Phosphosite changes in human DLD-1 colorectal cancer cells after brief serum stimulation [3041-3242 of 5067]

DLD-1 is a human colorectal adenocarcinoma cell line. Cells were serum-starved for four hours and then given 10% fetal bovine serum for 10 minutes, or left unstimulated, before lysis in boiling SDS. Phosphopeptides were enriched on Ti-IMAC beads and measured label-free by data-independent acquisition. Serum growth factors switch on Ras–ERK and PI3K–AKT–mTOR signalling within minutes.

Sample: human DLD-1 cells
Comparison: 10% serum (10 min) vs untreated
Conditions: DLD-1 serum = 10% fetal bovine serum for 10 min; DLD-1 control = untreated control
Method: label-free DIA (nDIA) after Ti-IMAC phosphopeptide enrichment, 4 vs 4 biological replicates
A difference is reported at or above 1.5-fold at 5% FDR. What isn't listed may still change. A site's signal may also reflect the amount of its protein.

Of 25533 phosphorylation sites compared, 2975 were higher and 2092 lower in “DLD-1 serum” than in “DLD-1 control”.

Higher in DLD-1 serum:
symbol	residue	protein_id	description	fold_change
EYA3	S255	Q99504	Protein phosphatase EYA3	3.3×
CDC25C	S168	P30307	M-phase inducer phosphatase 3	3.3×
ARID5B	S1002	Q14865	AT-rich interactive domain-containing protein 5B	3.3×
ZC3H14	S327	Q6PJT7	Zinc finger CCCH domain-containing protein 14	3.3×
ANK3	S1459	Q12955	Ankyrin-3	3.3×
RBM27	S914	Q9P2N5	RNA-binding protein 27	3.3×
PARD3	S962	Q8TEW0	Partitioning defective 3 homolog	3.3×
SETX	S642	Q7Z333	Probable helicase senataxin	3.3×
SNX19	S699	Q92543	Sorting nexin-19	3.3×
TP53BP1	T1609	Q12888	TP53-binding protein 1	3.3×
MAP2K5	S311	Q13163	Dual specificity mitogen-activated protein kinase kinase 5	3.3×
PRKCE	S368	Q02156	Protein kinase C epsilon type	3.2×
ARHGEF40	S419	Q8TER5	Rho guanine nucleotide exchange factor 40	3.2×
TMX1	S226	Q9H3N1	Thioredoxin-related transmembrane protein 1	3.2×
EPN1	S454	Q9Y6I3	Epsin-1	3.2×
INKA2	S66	Q9NTI7	PAK4-inhibitor INKA2	3.2×
SNX17	S415	Q15036	Sorting nexin-17	3.2×
FXR2	S504	P51116	RNA-binding protein FXR2	3.2×
ZC3H11A	S758	O75152	Zinc finger CCCH domain-containing protein 11A	3.2×
KDM4B	S566	O94953	Lysine-specific demethylase 4B	3.2×
PKN1	S112	Q16512	Serine/threonine-protein kinase N1	3.2×
AHNAK	S1170	Q09666	Neuroblast differentiation-associated protein AHNAK	3.2×
TDRD7	S319	Q8NHU6	Tudor domain-containing protein 7	3.2×
KIAA1328	S68	Q86T90	Protein hinderin	3.2×
BCL9L	T957	Q86UU0	B-cell CLL/lymphoma 9-like protein	3.2×
LIN9	S309	Q5TKA1	Protein lin-9 homolog	3.2×
MEN1	S487	O00255	Menin	3.2×
ARHGEF18	S1312	Q6ZSZ5	Rho guanine nucleotide exchange factor 18	3.2×
GRWD1	T10	Q9BQ67	Glutamate-rich WD repeat-containing protein 1	3.2×
BOD1L1	S1077	Q8NFC6	Biorientation of chromosomes in cell division protein 1-like 1	3.2×
SIVA1	S70	O15304	Apoptosis regulatory protein Siva	3.2×
PTGFRN	S875	Q9P2B2	Prostaglandin F2 receptor negative regulator	3.2×
GIGYF2	S593	Q6Y7W6	GRB10-interacting GYF protein 2	3.2×
MCF2L	S965	O15068	Guanine nucleotide exchange factor DBS	3.2×
PPP1R13L	S71	Q8WUF5	RelA-associated inhibitor	3.2×
CENPO	S35	Q9BU64	Centromere protein O	3.2×
INTS14	S387	Q96SY0	Integrator complex subunit 14	3.2×
PRDX6	T177	P30041	Peroxiredoxin-6	3.2×
PPP1R18	S432	Q6NYC8	Phostensin	3.2×
AHNAK	S5099	Q09666	Neuroblast differentiation-associated protein AHNAK	3.2×
ETV5	S248	P41161	ETS translocation variant 5	3.2×
MBD1	S399	Q9UIS9	Methyl-CpG-binding domain protein 1	3.2×
MMACHC	S271	Q9Y4U1	Cyanocobalamin reductase / alkylcobalamin dealkylase	3.2×
INAVA	S616	Q3KP66	Innate immunity activator protein	3.2×
UBR4	S362	Q5T4S7	E3 ubiquitin-protein ligase UBR4	3.2×
PLEKHA5	S937	Q9HAU0	Pleckstrin homology domain-containing family A member 5	3.2×
SH3BP5L	S30	Q7L8J4	SH3 domain-binding protein 5-like	3.2×
SUPT20H	S509	Q8NEM7	Transcription factor SPT20 homolog	3.2×
MCM3AP	S114	O60318	Germinal-center associated nuclear protein	3.2×
KIAA1671	S1760	Q9BY89	Uncharacterized protein KIAA1671	3.1×
RNF25	S450	Q96BH1	E3 ubiquitin-protein ligase RNF25	3.1×
PLD2	T488	O14939	Phospholipase D2	3.1×
LSR	T453	Q86X29	Lipolysis-stimulated lipoprotein receptor	3.1×
AFF1	T376	P51825	AF4/FMR2 family member 1	3.1×
NUP153	S338	P49790	Nuclear pore complex protein Nup153	3.1×
ATF7	T53	P17544	Cyclic AMP-dependent transcription factor ATF-7	3.1×
PI4K2A	S9	Q9BTU6	Phosphatidylinositol 4-kinase type 2-alpha	3.1×
IL17RA	T780	Q96F46	Interleukin-17 receptor A	3.1×
CRTC3	S396	Q6UUV7	CREB-regulated transcription coactivator 3	3.1×
MKI67	S374	P46013	Proliferation marker protein Ki-67	3.1×
CTTN	Y446	Q14247	Src substrate cortactin	3.1×
ARID3A	S372	Q99856	AT-rich interactive domain-containing protein 3A	3.1×
NANOS1	S152	Q8WY41	Nanos homolog 1	3.1×
ZNF638	S383	Q14966	Zinc finger protein 638	3.1×
NR2C1	S215	P13056	Nuclear receptor subfamily 2 group C member 1	3.1×
MATR3	T150	P43243	Matrin-3	3.1×
CAMKK1	S458	Q8N5S9	Calcium/calmodulin-dependent protein kinase kinase 1	3.1×
KNL1	S1076	Q8NG31	Outer kinetochore KNL1 complex subunit KNL1	3.1×
TSC2	S664	P49815	Tuberin	3.1×
SEC22B	S137	O75396	Vesicle-trafficking protein SEC22b	3.1×
SH3BP4	S131	Q9P0V3	SH3 domain-binding protein 4	3.1×
SHROOM1	T103	Q2M3G4	Protein Shroom1	3.1×
SEPTIN9	T235	Q9UHD8	Septin-9	3.1×
ITGB4	S1483	P16144	Integrin beta-4	3.1×
AAK1	T354	Q2M2I8	AP2-associated protein kinase 1	3.1×
MAP3K3	S166	Q99759	Mitogen-activated protein kinase kinase kinase 3	3.1×
SLC9A1	S796	P19634	Sodium/hydrogen exchanger 1	3.1×
BCOR	S669	Q6W2J9	BCL-6 corepressor	3.1×
PATJ	S978	Q8NI35	InaD-like protein	3.1×
SIRT1	T530	Q96EB6	NAD-dependent protein deacetylase sirtuin-1	3.1×
ZNF148	S51	Q9UQR1	Zinc finger protein 148	3.1×
KNL1	S1063	Q8NG31	Outer kinetochore KNL1 complex subunit KNL1	3.1×
CRYBG3	S177	Q68DQ2	Very large A-kinase anchor protein	3.1×
METTL1	S27	Q9UBP6	tRNA (guanine-N(7)-)-methyltransferase	3.1×
PROSER3	S356	Q2NL68	Proline and serine-rich protein 3	3.1×
PPP1R9B	S205	Q96SB3	Neurabin-2	3×
ABL1	S977	P00519	Tyrosine-protein kinase ABL1	3×
CASKIN2	S471	Q8WXE0	Caskin-2	3×
SOS1	S1178	Q07889	Son of sevenless homolog 1	3×
IQCE	T321	Q6IPM2	IQ domain-containing protein E	3×
RPS6	S235	P62753	Small ribosomal subunit protein eS6	3×
NBN	T497	O60934	Nibrin	3×
TRIM56	S469	Q9BRZ2	E3 ubiquitin-protein ligase TRIM56	3×
APBB2	S330	Q92870	Amyloid beta precursor protein binding family B member 2	3×
HACD1	S30	B0YJ81	Very-long-chain (3R)-3-hydroxyacyl-CoA dehydratase 1	3×
ARHGAP21	S1713	Q5T5U3	Rho GTPase-activating protein 21	3×
FLNA	S2158	P21333	Filamin-A	3×
PPP1R13L	S183	Q8WUF5	RelA-associated inhibitor	3×
RANBP2	S955	P49792	E3 SUMO-protein ligase RanBP2	3×
NCOR1	S97	O75376	Nuclear receptor corepressor 1	3×
RIOK3	S110	O14730	Serine/threonine-protein kinase RIO3	3×

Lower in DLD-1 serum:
symbol	site	protein_id	protein	fold_change
GSE1	S710	Q14687	Genetic suppressor element 1	2×
FLNB	T2017	O75369	Filamin-B	2×
TICRR	S1057	Q7Z2Z1	Treslin	2×
ACIN1	S490	Q9UKV3	Apoptotic chromatin condensation inducer in the nucleus	2×
OTUD4	S557	Q01804	OTU domain-containing protein 4	2×
FRYL	S1941 and/or S1945	O94915	Protein furry homolog-like	2×
MYCBP2	T2683	O75592	E3 ubiquitin-protein ligase MYCBP2	2×
CEP170B	S1114	Q9Y4F5	Centrosomal protein of 170 kDa protein B	2×
GMIP	S885	Q9P107	GEM-interacting protein	2×
MPHOSPH9	Y983	Q99550	M-phase phosphoprotein 9	2×
KIF13B	S1644	Q9NQT8	Kinesin-like protein KIF13B	2×
EIF4G1	S1077	Q04637	Eukaryotic translation initiation factor 4 gamma 1	2×
USP6NL	S659	Q92738	USP6 N-terminal-like protein	2×
MPRIP	S224	Q6WCQ1	Myosin phosphatase Rho-interacting protein	2×
MPRIP	S220	Q6WCQ1	Myosin phosphatase Rho-interacting protein	2×
PACS1	S411	Q6VY07	Phosphofurin acidic cluster sorting protein 1	2×
RIPOR1	T355	Q6ZS17	Rho family-interacting cell polarization regulator 1	2×
CRACDL	S609	Q6NV74	CRACD-like protein	2×
SATB2	S7	Q9UPW6	DNA-binding protein SATB2	2×
EXPH5	S1505	Q8NEV8	Exophilin-5	2×
IQSEC2	S393	Q5JU85	IQ motif and SEC7 domain-containing protein 2	2×
PHLDB1	S678	Q86UU1	Pleckstrin homology-like domain family B member 1	2×
CPEB2	S89	Q7Z5Q1	Cytoplasmic polyadenylation element-binding protein 2	2×
FHIP1B	S510	Q8N612	FHF complex subunit HOOK-interacting protein 1B	2×
CEP95	S243	Q96GE4	Centrosomal protein of 95 kDa	2×
NCOA1	S22	Q15788	Nuclear receptor coactivator 1	2×
MAP7D1	T47	Q3KQU3	MAP7 domain-containing protein 1	2×
ARHGEF11	T672	O15085	Rho guanine nucleotide exchange factor 11	2×
ARHGEF11	T668	O15085	Rho guanine nucleotide exchange factor 11	2×
DPYSL2	S542	Q16555	Dihydropyrimidinase-related protein 2	2×
HECTD1	S1533	Q9ULT8	E3 ubiquitin-protein ligase HECTD1	2×
PRRC2A	T782	P48634	Protein PRRC2A	2×
RPS2	S77	P15880	Small ribosomal subunit protein uS5	2×
PEAK1	S819	Q9H792	Inactive tyrosine-protein kinase PEAK1	2×
C1orf174	S217	Q8IYL3	UPF0688 protein C1orf174	1.9×
TANC1	S1564	Q9C0D5	Protein TANC1	1.9×
PLEKHG1	S1192	Q9ULL1	Pleckstrin homology domain-containing family G member 1	1.9×
PTPN13	S938	Q12923	Tyrosine-protein phosphatase non-receptor type 13	1.9×
ZC3HC1	S359	Q86WB0	Zinc finger C3HC-type protein 1	1.9×
PEX14	S44	O75381	Peroxisomal membrane protein PEX14	1.9×
SYNPO	S525	Q8N3V7	Synaptopodin	1.9×
OTUD7B	S100	Q6GQQ9	OTU domain-containing protein 7B	1.9×
MAP3K5	S986	Q99683	Mitogen-activated protein kinase kinase kinase 5	1.9×
ENAH	S125	Q8N8S7	Protein enabled homolog	1.9×
SRCAP	S3001	Q6ZRS2	Helicase SRCAP	1.9×
AHNAK	S5577	Q09666	Neuroblast differentiation-associated protein AHNAK	1.9×
MYO18A	S72	Q92614	Unconventional myosin-XVIIIa	1.9×
SGO1	S507	Q5FBB7	Shugoshin 1	1.9×
MARK1	S403	Q9P0L2	Serine/threonine-protein kinase MARK1	1.9×
SRRM2	S506	Q9UQ35	Serine/arginine repetitive matrix protein 2	1.9×
SRRM2	S508	Q9UQ35	Serine/arginine repetitive matrix protein 2	1.9×
SRRM2	S510	Q9UQ35	Serine/arginine repetitive matrix protein 2	1.9×
TTC9	S15	Q92623	Tetratricopeptide repeat protein 9A	1.9×
SH2D4A	S235	Q9H788	SH2 domain-containing protein 4A	1.9×
MACC1	S191	Q6ZN28	Metastasis-associated in colon cancer protein 1	1.9×
ATXN1	T390	P54253	Ataxin-1	1.9×
PRC1	S571	O43663	Protein regulator of cytokinesis 1	1.9×
CCNE1	S103	P24864	G1/S-specific cyclin-E1	1.9×
REPS1	T173	Q96D71	RalBP1-associated Eps domain-containing protein 1	1.9×
MLPH	S484	Q9BV36	Melanophilin	1.9×
GMIP	S243	Q9P107	GEM-interacting protein	1.9×
RECQL4	S185	O94761	ATP-dependent DNA helicase Q4	1.9×
DMXL2	S945	Q8TDJ6	DmX-like protein 2	1.9×
HIVEP1	S537	P15822	Zinc finger protein 40	1.9×
WEE1	S139	P30291	Wee1-like protein kinase	1.9×
STK3	S406	Q13188	Serine/threonine-protein kinase 3	1.9×
PYM1	T25	Q9BRP8	Partner of Y14 and mago	1.9×
PLEKHG3	S433	A1L390	Pleckstrin homology domain-containing family G member 3	1.9×
TARS1	S39	P26639	Threonine--tRNA ligase 1, cytoplasmic	1.9×
TNRC6A	S1944	Q8NDV7	Trinucleotide repeat-containing gene 6A protein	1.9×
MASTL	T519	Q96GX5	Serine/threonine-protein kinase greatwall	1.9×
USP11	S952	P51784	Ubiquitin carboxyl-terminal hydrolase 11	1.9×
SETD1A	T1185	O15047	Histone-lysine N-methyltransferase SETD1A	1.9×
STARD3NL	S21	O95772	STARD3 N-terminal-like protein	1.9×
ITPRID2	S330	P28290	Protein ITPRID2	1.9×
CYTH2	T58	Q99418	Cytohesin-2	1.9×
ESRP2	S573	Q9H6T0	Epithelial splicing regulatory protein 2	1.9×
HEATR6	S643	Q6AI08	HEAT repeat-containing protein 6	1.9×
GAB1	S381	Q13480	GRB2-associated-binding protein 1	1.9×
NAV3	T842	Q8IVL0	Neuron navigator 3	1.9×
ARFGAP2	S432	Q8N6H7	ADP-ribosylation factor GTPase-activating protein 2	1.9×
SHROOM3	S755	Q8TF72	Protein Shroom3	1.9×
HDLBP	S11	Q00341	Vigilin	1.9×
SHB	Y114	Q15464	SH2 domain-containing adapter protein B	1.9×
PDLIM5	T208	Q96HC4	PDZ and LIM domain protein 5	1.9×
DNAJA1	S112	P31689	DnaJ homolog subfamily A member 1	1.9×
C2CD4C	S156	Q8TF44	C2 calcium-dependent domain-containing protein 4C	1.9×
PPP1R13L	S102	Q8WUF5	RelA-associated inhibitor	1.9×
MVB12A	S170	Q96EY5	Multivesicular body subunit 12A	1.9×
SEC16A	S331	O15027	Protein transport protein Sec16A	1.9×
MIA2	S1156	Q96PC5	Melanoma inhibitory activity protein 2	1.9×
TBC1D10B	S656 and/or S657	Q4KMP7	TBC1 domain family member 10B	1.9×
EIF4H	S150	Q15056	Eukaryotic translation initiation factor 4H	1.9×
RASAL2	S89	Q9UJF2	Ras GTPase-activating protein nGAP	1.9×
EIF5B	S438	O60841	Eukaryotic translation initiation factor 5B	1.9×
OPHN1	T753	O60890	Oligophrenin-1	1.9×
MYO1B	S65	O43795	Unconventional myosin-Ib	1.9×
DCBLD1	T548	Q8N8Z6	Discoidin, CUB and LCCL domain-containing protein 1	1.9×
PCNT	S3284	O95613	Pericentrin	1.9×
PCNT	T3282	O95613	Pericentrin	1.9×
GTF2F1	T445	P35269	General transcription factor IIF subunit 1	1.9×